# Streptomyces coelicolor SCO5508, Oxidoreductase

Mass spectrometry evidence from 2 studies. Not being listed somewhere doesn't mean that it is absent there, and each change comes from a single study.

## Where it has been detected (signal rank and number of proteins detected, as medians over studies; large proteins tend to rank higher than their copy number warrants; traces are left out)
cultured cells | no. 1200 of 1900 (2 studies, 1100 to 1200)

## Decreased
strain 2H1I vs wild type [Streptomyces coelicolor colonies grown on SFM agar]: 1.6-fold (n=3)
strain 9H1A vs wild type [Streptomyces coelicolor colonies grown on SFM agar]: 2.1-fold (n=3)